Sperm membrane proteins in rabbits from a paternal line at two points of selection for growth

A rabbit paternal line has been selected for daily weight gain between weaning and slaughter. Embryos vitrified at generation 18 and at generation 36 were used to re-derive two groups of males, so that the sperm of animals 18 generations apart in selection could be compared under the same conditions. Ejaculates from ten males per group were pooled, the sperm washed free of seminal plasma, and their detergent-extracted proteins quantified by label-free SWATH.

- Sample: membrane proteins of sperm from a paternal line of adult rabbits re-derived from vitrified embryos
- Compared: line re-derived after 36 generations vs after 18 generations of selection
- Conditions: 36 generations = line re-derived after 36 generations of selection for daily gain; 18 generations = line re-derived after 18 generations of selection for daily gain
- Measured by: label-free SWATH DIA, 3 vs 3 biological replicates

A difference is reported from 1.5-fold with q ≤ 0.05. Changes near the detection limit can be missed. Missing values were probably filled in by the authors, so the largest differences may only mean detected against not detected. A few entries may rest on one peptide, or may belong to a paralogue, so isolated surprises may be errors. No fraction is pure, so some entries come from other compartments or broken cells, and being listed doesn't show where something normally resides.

Of 681 proteins compared, none was higher and 4 lower in “36 generations” than in “18 generations”.

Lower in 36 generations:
- Lipocalin/cytosolic fatty-acid binding domain-containing protein (LOC103347146)  25x, 3/3 agree
- Chromosome 16 open reading frame 89 (C16orf89)  15x, 3/3 agree
- Jacalin-type lectin domain-containing protein (LOC100350057)  11x, 3/3 agree
- Uncharacterized protein (CPE)  3.4x, 3/3 agree

Four proteins passed the test, all lower in the later generation. They include a lipocalin-type binding protein, a jacalin-type lectin and carboxypeptidase E, which are secreted proteins that probably reach the sperm surface from epididymal or accessory-gland fluid. Each group's three replicates are pools of the same ten males collected in different weeks, so they are repeats rather than independent animals. Differences among those individual males cannot be separated from the effect of selection.